Caenorhabditis elegans hda-5, Histone deacetylase domain-containing protein

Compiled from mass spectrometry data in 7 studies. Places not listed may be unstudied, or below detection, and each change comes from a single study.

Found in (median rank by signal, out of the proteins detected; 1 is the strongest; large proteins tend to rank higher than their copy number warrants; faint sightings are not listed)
  dauer larva [no. 1300 of 3100 (1 study)]
  whole organism [no. 2800 of 4800 (4 studies, 650 to 3500)]

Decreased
  adult day 10 vs adult day 5 [single whole adult Caenorhabditis elegans worms]: 1.7× (n=10)
  day 6 vs day 0, wild type [insoluble protein aggregates from Caenorhabditis elegans]: 2.6× (n=3)